## USE1 Protein transport protein USE1, Saccharomyces cerevisiae

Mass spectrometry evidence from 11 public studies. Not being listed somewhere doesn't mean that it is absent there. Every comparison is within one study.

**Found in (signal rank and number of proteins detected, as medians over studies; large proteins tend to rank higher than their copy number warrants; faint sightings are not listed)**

  cultured cells — rank 2600 of 3800 (9 studies, middle half 2100 to 2700)

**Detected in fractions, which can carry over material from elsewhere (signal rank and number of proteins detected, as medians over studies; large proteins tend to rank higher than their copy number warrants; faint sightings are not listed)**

  cultured cells, ER membranes, Elo3 immunoisolation — rank 130 of 2100 (1 study)
  cultured cells, ER membranes, Rtn1 immunoisolation — rank 240 of 1600 (1 study)
  cultured cells, vacuolar membrane — rank 370 of 2600 (1 study)
  cultured cells, carbonate-washed membranes — rank 810 of 2900 (1 study)

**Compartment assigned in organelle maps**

  endoplasmic reticulum — yeast cells

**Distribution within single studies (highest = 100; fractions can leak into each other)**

  fractions of cultured cells: ER membranes, Rtn1 immunoisolation 100, carbonate-washed membranes 18, crude membranes 7, whole 3

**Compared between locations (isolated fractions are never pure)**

  Saccharomyces cerevisiae cells expressing Elo3 bait grown in SCD complete medium; Elo3-isolated ER membranes vs whole cell lysate: 25-fold higher (n=3)
  Saccharomyces cerevisiae cells expressing Rtn1 bait grown in SCD complete medium; Rtn1-isolated ER membranes vs whole cell lysate: 25-fold higher (n=3)